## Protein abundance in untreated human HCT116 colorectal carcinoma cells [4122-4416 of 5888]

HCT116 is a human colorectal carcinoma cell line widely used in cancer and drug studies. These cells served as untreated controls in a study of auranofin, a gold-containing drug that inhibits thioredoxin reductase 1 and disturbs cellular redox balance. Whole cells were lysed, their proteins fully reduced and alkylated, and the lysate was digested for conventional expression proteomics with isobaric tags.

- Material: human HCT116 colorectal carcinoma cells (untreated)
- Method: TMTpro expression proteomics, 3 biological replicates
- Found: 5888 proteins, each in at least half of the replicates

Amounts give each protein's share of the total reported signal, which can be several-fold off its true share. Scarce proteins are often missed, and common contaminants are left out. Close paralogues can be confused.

- TCEAL4 Transcription elongation factor A protein-like 4 — 11 ppm
- TUBGCP2 Gamma-tubulin complex component 2 — 11 ppm
- AKAP8L A-kinase anchor protein 8-like — 11 ppm
- RHOT1 Mitochondrial Rho GTPase 1 — 11 ppm
- SSU72 RNA polymerase II subunit A C-terminal domain phosphatase SSU72 — 11 ppm
- TAF9 Transcription initiation factor TFIID subunit 9 — 11 ppm
- ENPP4 Bis(5'-adenosyl)-triphosphatase ENPP4 — 11 ppm
- TANGO2 Transport and Golgi organization protein 2 homolog — 11 ppm
- RAD51C DNA repair protein RAD51 homolog 3 — 11 ppm
- MED18 Mediator of RNA polymerase II transcription subunit 18 — 11 ppm
- DDX49 Probable ATP-dependent RNA helicase DDX49 — 11 ppm
- TBC1D10B TBC1 domain family member 10B — 11 ppm
- SYNJ2 Synaptojanin-2 — 11 ppm
- CCDC93 Coiled-coil domain-containing protein 93 — 11 ppm
- EPHX1 Epoxide hydrolase 1 — 11 ppm
- GPCPD1 Glycerophosphocholine phosphodiesterase GPCPD1 — 11 ppm
- TRIM37 E3 ubiquitin-protein ligase TRIM37 — 11 ppm
- TTC19 Tetratricopeptide repeat protein 19, mitochondrial — 11 ppm
- RABEP2 Rab GTPase-binding effector protein 2 — 11 ppm
- ALDH3A1 Aldehyde dehydrogenase, dimeric NADP-preferring — 11 ppm
- FNDC3A Fibronectin type-III domain-containing protein 3A — 11 ppm
- NPC1 NPC intracellular cholesterol transporter 1 — 11 ppm
- MTO1 5-taurinomethyluridine-[tRNA] synthase subunit MTO1, mitochondrial — 11 ppm
- ZNF516 Zinc finger protein 516 — 11 ppm
- TUBGCP3 Gamma-tubulin complex component 3 — 11 ppm
- N4BP1 NEDD4-binding protein 1 — 11 ppm
- PHF10 PHD finger protein 10 — 11 ppm
- ZC3H7B Zinc finger CCCH domain-containing protein 7B — 11 ppm
- NSMCE1 Non-structural maintenance of chromosomes element 1 homolog — 11 ppm
- TRIM36 E3 ubiquitin-protein ligase TRIM36 — 11 ppm
- ZNF600 Zinc finger protein 600 — 11 ppm
- CPS1 Carbamoyl-phosphate synthase [ammonia], mitochondrial — 11 ppm
- R3HCC1 R3H and coiled-coil domain-containing protein 1 — 11 ppm
- DVL2 Segment polarity protein dishevelled homolog DVL-2 — 11 ppm
- NDUFB5 NADH dehydrogenase [ubiquinone] 1 beta subcomplex subunit 5, mitochondrial — 11 ppm
- SPTLC2 Serine palmitoyltransferase 2 — 11 ppm
- MED4 Mediator of RNA polymerase II transcription subunit 4 — 11 ppm
- PALD1 Paladin — 11 ppm
- TAX1BP3 Tax1-binding protein 3 — 11 ppm
- NUDT2 Bis(5'-nucleosyl)-tetraphosphatase [asymmetrical] — 11 ppm
- TEX264 Testis-expressed protein 264 — 11 ppm
- RLF Zinc finger protein Rlf — 11 ppm
- DDX50 ATP-dependent RNA helicase DDX50 — 11 ppm
- TMEM263 Transmembrane protein 263 — 11 ppm
- AMFR E3 ubiquitin-protein ligase AMFR — 11 ppm
- FOXRED1 FAD-dependent oxidoreductase domain-containing protein 1 — 11 ppm
- PLEKHF2 Pleckstrin homology domain-containing family F member 2 — 11 ppm
- MLPH Melanophilin — 11 ppm
- PRAG1 Inactive tyrosine-protein kinase PRAG1 — 11 ppm
- PLEKHA5 Pleckstrin homology domain-containing family A member 5 — 11 ppm
- DSC2 Desmocollin-2 — 11 ppm
- DNAJC21 DnaJ homolog subfamily C member 21 — 11 ppm
- GALNT7 N-acetylgalactosaminyltransferase 7 — 11 ppm
- AGAP3 Arf-GAP with GTPase, ANK repeat and PH domain-containing protein 3 — 11 ppm
- TMEM132A Transmembrane protein 132A — 11 ppm
- ACBD6 Acyl-CoA-binding domain-containing protein 6 — 11 ppm
- MRFAP1L2 MORF4 family associated protein 1 like 2 — 11 ppm
- HSPB8 Heat shock protein beta-8 — 11 ppm
- NDUFS5 NADH dehydrogenase [ubiquinone] iron-sulfur protein 5 — 11 ppm
- BCAP29 B-cell receptor-associated protein 29 — 11 ppm
- CD320 CD320 antigen — 11 ppm
- SYCP1 Synaptonemal complex protein 1 — 11 ppm
- DHRS7 Dehydrogenase/reductase SDR family member 7 — 11 ppm
- ANKRD39 Ankyrin repeat domain-containing protein 39 — 11 ppm
- RAB4A Ras-related protein Rab-4A — 11 ppm
- GTF2H2 General transcription factor IIH subunit 2 — 11 ppm
- NMI N-myc-interactor — 11 ppm
- KCTD6 BTB/POZ domain-containing protein KCTD6 — 11 ppm
- MBTD1 MBT domain-containing protein 1 — 11 ppm
- GPAT3 Glycerol-3-phosphate acyltransferase 3 — 11 ppm
- ING1 Inhibitor of growth protein 1 — 11 ppm
- SCRN3 Secernin-3 — 11 ppm
- NSMCE3 Non-structural maintenance of chromosomes element 3 homolog — 10 ppm
- OGFOD3 2-oxoglutarate and iron-dependent oxygenase domain-containing protein 3 — 10 ppm
- AARS2 Alanine--tRNA ligase, mitochondrial — 10 ppm
- DHX8 ATP-dependent RNA helicase DHX8 — 10 ppm
- EXOC6B Exocyst complex component 6B — 10 ppm
- TRIO Triple functional domain protein — 10 ppm
- ZNF195 Zinc finger protein 195 — 10 ppm
- TUT7 Terminal uridylyltransferase 7 — 10 ppm
- TAF10 Transcription initiation factor TFIID subunit 10 — 10 ppm
- ANAPC2 Anaphase-promoting complex subunit 2 — 10 ppm
- HPS6 BLOC-2 complex member HPS6 — 10 ppm
- FAM107B Protein FAM107B — 10 ppm
- METTL2A tRNA N(3)-cytidine methyltransferase METTL2A — 10 ppm
- GCA Grancalcin — 10 ppm
- ZNF644 Zinc finger protein 644 — 10 ppm
- POLA2 DNA polymerase alpha subunit B — 10 ppm
- KHDC4 KH homology domain-containing protein 4 — 10 ppm
- RBSN Rabenosyn-5 — 10 ppm
- UBA52 Ubiquitin-ribosomal protein eL40 fusion protein — 10 ppm
- RBBP9 Serine hydrolase RBBP9 — 10 ppm
- PARD3 Partitioning defective 3 homolog — 10 ppm
- AURKA Aurora kinase A — 10 ppm
- NRGN Neurogranin — 10 ppm
- HOMER1 Homer protein homolog 1 — 10 ppm
- UPP1 Uridine phosphorylase 1 — 10 ppm
- H2AC21 Histone H2A type 2-B — 10 ppm
- CASP2 Caspase-2 — 10 ppm
- SLC19A1 Reduced folate transporter — 10 ppm
- RAB3B Ras-related protein Rab-3B — 10 ppm
- TNFRSF10A Tumor necrosis factor receptor superfamily member 10A — 10 ppm
- CRYM Ketimine reductase mu-crystallin — 10 ppm
- ZGPAT Zinc finger CCCH-type with G patch domain-containing protein — 10 ppm
- CALCOCO1 Calcium-binding and coiled-coil domain-containing protein 1 — 10 ppm
- CDK5RAP2 CDK5 regulatory subunit-associated protein 2 — 10 ppm
- CEBPB CCAAT/enhancer-binding protein beta — 10 ppm
- PCYOX1L Prenylcysteine oxidase 1-like — 10 ppm
- ZNF48 Zinc finger protein 48 — 10 ppm
- TSC2 Tuberin — 10 ppm
- PRKRA Interferon-inducible double-stranded RNA-dependent protein kinase activator A — 10 ppm
- ZNF593 Zinc finger protein 593 — 10 ppm
- NDUFAF5 Arginine-hydroxylase NDUFAF5, mitochondrial — 10 ppm
- PPP2R5E Serine/threonine-protein phosphatase 2A 56 kDa regulatory subunit epsilon isoform — 10 ppm
- FSD1 Fibronectin type III and SPRY domain-containing protein 1 — 10 ppm
- MTM1 Myotubularin — 10 ppm
- F2RL1 Proteinase-activated receptor 2 — 10 ppm
- CISD1 CDGSH iron-sulfur domain-containing protein 1 — 10 ppm
- ZNF281 Zinc finger protein 281 — 10 ppm
- SPAG1 Sperm-associated antigen 1 — 10 ppm
- MCAM Cell surface glycoprotein MUC18 — 10 ppm
- VPS53 Vacuolar protein sorting-associated protein 53 homolog — 10 ppm
- WAC WW domain-containing adapter protein with coiled-coil — 9.9 ppm
- ANKS1A Ankyrin repeat and SAM domain-containing protein 1A — 9.9 ppm
- MAGT1 Dolichyl-diphosphooligosaccharide--protein glycosyltransferase subunit MAGT1 — 9.9 ppm
- TAF2 Transcription initiation factor TFIID subunit 2 — 9.9 ppm
- STARD7 StAR-related lipid transfer protein 7, mitochondrial — 9.9 ppm
- MRPL53 Large ribosomal subunit protein mL53 — 9.9 ppm
- NABP2 SOSS complex subunit B1 — 9.9 ppm
- CDCA5 Sororin — 9.9 ppm
- ABCB6 ATP-binding cassette sub-family B member 6 — 9.9 ppm
- VEZF1 Vascular endothelial zinc finger 1 — 9.8 ppm
- GALT Galactose-1-phosphate uridylyltransferase — 9.8 ppm
- VAV2 Guanine nucleotide exchange factor VAV2 — 9.8 ppm
- ALG5 Dolichyl-phosphate beta-glucosyltransferase — 9.8 ppm
- OTUB2 Ubiquitin thioesterase OTUB2 — 9.8 ppm
- BORCS5 BLOC-1-related complex subunit 5 — 9.8 ppm
- TTI1 TELO2-interacting protein 1 homolog — 9.8 ppm
- PIP5K1A Phosphatidylinositol 4-phosphate 5-kinase type-1 alpha — 9.8 ppm
- KHDRBS3 KH domain-containing, RNA-binding, signal transduction-associated protein 3 — 9.8 ppm
- SYNE2 Nesprin-2 — 9.8 ppm
- GPATCH1 G patch domain-containing protein 1 — 9.8 ppm
- FBXW11 F-box/WD repeat-containing protein 11 — 9.7 ppm
- THADA tRNA (32-2'-O)-methyltransferase regulator THADA — 9.7 ppm
- MTIF3 Translation initiation factor IF-3, mitochondrial — 9.7 ppm
- GAL Galanin peptides — 9.7 ppm
- TWSG1 Twisted gastrulation protein homolog 1 — 9.7 ppm
- TENT4B Terminal nucleotidyltransferase 4B — 9.7 ppm
- ABCC1 Multidrug resistance-associated protein 1 — 9.7 ppm
- SERPINE2 Glia-derived nexin — 9.7 ppm
- VPS33B Vacuolar protein sorting-associated protein 33B — 9.7 ppm
- LIPA Lysosomal acid lipase/cholesteryl ester hydrolase — 9.7 ppm
- CDCA8 Borealin — 9.7 ppm
- SEC61A1 Protein transport protein Sec61 subunit alpha isoform 1 — 9.7 ppm
- DHX33 ATP-dependent RNA helicase DHX33 — 9.7 ppm
- SUDS3 Sin3 histone deacetylase corepressor complex component SDS3 — 9.7 ppm
- AJUBA LIM domain-containing protein ajuba — 9.6 ppm
- SMAD2 Mothers against decapentaplegic homolog 2 — 9.6 ppm
- ZBTB7B Zinc finger and BTB domain-containing protein 7B — 9.6 ppm
- CCDC71L Coiled-coil domain-containing protein 71L — 9.6 ppm
- RAB6C Ras-related protein Rab-6C — 9.6 ppm
- NDUFAF1 Complex I intermediate-associated protein 30, mitochondrial — 9.6 ppm
- AFTPH Aftiphilin — 9.6 ppm
- TFCP2 Alpha-globin transcription factor CP2 — 9.6 ppm
- CCNB2 G2/mitotic-specific cyclin-B2 — 9.6 ppm
- DCUN1D5 DCN1-like protein 5 — 9.6 ppm
- ELOVL1 Very long chain fatty acid elongase 1 — 9.6 ppm
- UBAP1 Ubiquitin-associated protein 1 — 9.6 ppm
- STAMBPL1 AMSH-like protease — 9.6 ppm
- L3MBTL3 Lethal(3)malignant brain tumor-like protein 3 — 9.5 ppm
- VIPAS39 Spermatogenesis-defective protein 39 homolog — 9.5 ppm
- KITLG Kit ligand — 9.5 ppm
- YTHDC2 3'-5' RNA helicase YTHDC2 — 9.5 ppm
- REL Proto-oncogene c-Rel — 9.5 ppm
- C5orf24 UPF0461 protein C5orf24 — 9.5 ppm
- MRPS33 Small ribosomal subunit protein mS33 — 9.5 ppm
- CCDC91 Coiled-coil domain-containing protein 91 — 9.5 ppm
- NDUFB7 NADH dehydrogenase [ubiquinone] 1 beta subcomplex subunit 7 — 9.5 ppm
- NFIA Nuclear factor 1 A-type — 9.5 ppm
- SYNJ2BP Synaptojanin-2-binding protein — 9.5 ppm
- OIP5 Protein Mis18-beta — 9.5 ppm
- DNAH8 Dynein axonemal heavy chain 8 — 9.5 ppm
- TBC1D23 TBC1 domain family member 23 — 9.5 ppm
- TIMM9 Mitochondrial import inner membrane translocase subunit Tim9 — 9.5 ppm
- GTPBP10 GTP-binding protein 10 — 9.4 ppm
- TAF4 Transcription initiation factor TFIID subunit 4 — 9.4 ppm
- EXOC2 Exocyst complex component 2 — 9.4 ppm
- DNTTIP1 Deoxynucleotidyltransferase terminal-interacting protein 1 — 9.4 ppm
- ACP6 Lysophosphatidic acid phosphatase type 6 — 9.4 ppm
- UBXN6 UBX domain-containing protein 6 — 9.4 ppm
- BMI1 Polycomb complex protein BMI-1 — 9.4 ppm
- TUT1 Speckle targeted PIP5K1A-regulated poly(A) polymerase — 9.4 ppm
- AP1S3 AP-1 complex subunit sigma-3 — 9.4 ppm
- FAM162A Protein FAM162A — 9.4 ppm
- CBX4 E3 SUMO-protein ligase CBX4 — 9.4 ppm
- TMEM209 Transmembrane protein 209 — 9.4 ppm
- TMED8 Protein TMED8 — 9.4 ppm
- RPS27L Ribosomal protein eS27-like — 9.4 ppm
- MTMR12 Myotubularin-related protein 12 — 9.4 ppm
- MAP2K7 Dual specificity mitogen-activated protein kinase kinase 7 — 9.4 ppm
- FRMD8 FERM domain-containing protein 8 — 9.3 ppm
- PRKCA Protein kinase C alpha type — 9.3 ppm
- C15orf40 UPF0235 protein C15orf40 — 9.3 ppm
- HSF1 Heat shock factor protein 1 — 9.3 ppm
- MAPK8 Mitogen-activated protein kinase 8 — 9.3 ppm
- MASTL Serine/threonine-protein kinase greatwall — 9.3 ppm
- MTMR9 Myotubularin-related protein 9 — 9.3 ppm
- ASF1B Histone chaperone ASF1B — 9.3 ppm
- CFAP97 Cilia- and flagella-associated protein 97 — 9.3 ppm
- TTL Tubulin--tyrosine ligase — 9.3 ppm
- EXOC4 Exocyst complex component 4 — 9.3 ppm
- TYW3 tRNA wybutosine-synthesizing protein 3 homolog — 9.3 ppm
- CCDC51 Mitochondrial potassium channel — 9.3 ppm
- CRTC3 CREB-regulated transcription coactivator 3 — 9.3 ppm
- MYO1E Unconventional myosin-Ie — 9.2 ppm
- CEP97 Centrosomal protein of 97 kDa — 9.2 ppm
- NME6 Nucleoside diphosphate kinase 6 — 9.2 ppm
- RABAC1 Prenylated Rab acceptor protein 1 — 9.2 ppm
- MIF4GD MIF4G domain-containing protein — 9.2 ppm
- DUS1L tRNA-dihydrouridine(16/17) synthase [NAD(P)(+)]-like — 9.2 ppm
- USP33 Ubiquitin carboxyl-terminal hydrolase 33 — 9.2 ppm
- SLC25A12 Electrogenic aspartate/glutamate antiporter SLC25A12, mitochondrial — 9.2 ppm
- CDK4 Cyclin-dependent kinase 4 — 9.2 ppm
- BACH1 Transcription regulator protein BACH1 — 9.2 ppm
- TMEM214 Transmembrane protein 214 — 9.2 ppm
- ELMO3 Engulfment and cell motility protein 3 — 9.2 ppm
- PI4KB Phosphatidylinositol 4-kinase beta — 9.2 ppm
- GABPA GA-binding protein alpha chain — 9.2 ppm
- ZBTB2 Zinc finger and BTB domain-containing protein 2 — 9.1 ppm
- NOC4L Nucleolar complex protein 4 homolog — 9.1 ppm
- SMARCA1 SWI/SNF-related matrix-associated actin-dependent regulator of chromatin subfamily A member 1 — 9.1 ppm
- TWNK Twinkle mtDNA helicase — 9.1 ppm
- ZNF451 E3 SUMO-protein ligase ZNF451 — 9.1 ppm
- HACD3 Very-long-chain (3R)-3-hydroxyacyl-CoA dehydratase 3 — 9.1 ppm
- GOLGA1 Golgin subfamily A member 1 — 9.1 ppm
- GTF2H1 General transcription factor IIH subunit 1 — 9.1 ppm
- SKA1 SKA complex subunit 1 — 9.1 ppm
- FARP2 FERM, ARHGEF and pleckstrin domain-containing protein 2 — 9.1 ppm
- SUFU Suppressor of fused homolog — 9.1 ppm
- LRRC1 Leucine-rich repeat-containing protein 1 — 9.1 ppm
- SGF29 SAGA-associated factor 29 — 9.1 ppm
- ATXN7L3 Ataxin-7-like protein 3 — 9.1 ppm
- RAP2C Ras-related protein Rap-2c — 9.1 ppm
- BDH1 D-beta-hydroxybutyrate dehydrogenase, mitochondrial — 9 ppm
- UIMC1 BRCA1-A complex subunit RAP80 — 9 ppm
- GOLM2 Protein GOLM2 — 9 ppm
- TNIP1 TNFAIP3-interacting protein 1 — 9 ppm
- TRAPPC8 Trafficking protein particle complex subunit 8 — 9 ppm
- MELK Maternal embryonic leucine zipper kinase — 9 ppm
- COG3 Conserved oligomeric Golgi complex subunit 3 — 9 ppm
- DNAJB14 DnaJ homolog subfamily B member 14 — 9 ppm
- NDUFA13 NADH dehydrogenase [ubiquinone] 1 alpha subcomplex subunit 13 — 9 ppm
- LARS2 Leucine--tRNA ligase, mitochondrial — 9 ppm
- PCDH1 Protocadherin-1 — 9 ppm
- ROR2 Tyrosine-protein kinase transmembrane receptor ROR2 — 8.9 ppm
- SP6 Transcription factor Sp6 — 8.9 ppm
- POLE2 DNA polymerase epsilon subunit 2 — 8.9 ppm
- CTNNAL1 Alpha-catulin — 8.9 ppm
- COG1 Conserved oligomeric Golgi complex subunit 1 — 8.9 ppm
- RAC2 Ras-related C3 botulinum toxin substrate 2 — 8.9 ppm
- ATP1B1 Sodium/potassium-transporting ATPase subunit beta-1 — 8.9 ppm
- ANO6 Anoctamin-6 — 8.9 ppm
- BRD4 Bromodomain-containing protein 4 — 8.9 ppm
- PIP4K2B Phosphatidylinositol 5-phosphate 4-kinase type-2 beta — 8.9 ppm
- SLC38A1 Sodium-coupled neutral amino acid symporter 1 — 8.9 ppm
- DMTN Dematin — 8.9 ppm
- TBC1D24 TBC1 domain family member 24 — 8.9 ppm
- LRRC42 Leucine-rich repeat-containing protein 42 — 8.9 ppm
- PIBF1 Progesterone-induced-blocking factor 1 — 8.9 ppm
- ADAM15 Disintegrin and metalloproteinase domain-containing protein 15 — 8.8 ppm
- NSUN6 tRNA (cytosine(72)-C(5))-methyltransferase NSUN6 — 8.8 ppm
- LENG8 Leukocyte receptor cluster member 8 — 8.8 ppm
- TUBB1 Tubulin beta-1 chain — 8.8 ppm
- ATP2C1 Calcium-transporting ATPase type 2C member 1 — 8.8 ppm
- ARHGAP10 Rho GTPase-activating protein 10 — 8.8 ppm
- CHTF18 Chromosome transmission fidelity protein 18 homolog — 8.8 ppm
- TM9SF2 Transmembrane 9 superfamily member 2 — 8.8 ppm
- EXOC8 Exocyst complex component 8 — 8.8 ppm
- FASTKD5 FAST kinase domain-containing protein 5, mitochondrial — 8.8 ppm
- RXRG Retinoic acid receptor RXR-gamma — 8.8 ppm
- MAFK Transcription factor MafK — 8.8 ppm
- CAMKK2 Calcium/calmodulin-dependent protein kinase kinase 2 — 8.8 ppm
- TTC27 Tetratricopeptide repeat protein 27 — 8.8 ppm
- SFXN4 Sideroflexin-4 — 8.7 ppm
- PLEKHG3 Pleckstrin homology domain-containing family G member 3 — 8.7 ppm
- NDUFA7 NADH dehydrogenase [ubiquinone] 1 alpha subcomplex subunit 7 — 8.7 ppm
- FAM83G Protein FAM83G — 8.7 ppm
- TTK Dual specificity protein kinase TTK — 8.7 ppm
- ADAM9 Disintegrin and metalloproteinase domain-containing protein 9 — 8.7 ppm
- MRPL34 Large ribosomal subunit protein bL34m — 8.7 ppm
- DIAPH3 Protein diaphanous homolog 3 — 8.7 ppm
- MAP3K7 Mitogen-activated protein kinase kinase kinase 7 — 8.7 ppm
- ORC3 Origin recognition complex subunit 3 — 8.7 ppm
- CSPG4 Chondroitin sulfate proteoglycan 4 — 8.7 ppm
- DDI1 Protein DDI1 homolog 1 — 8.6 ppm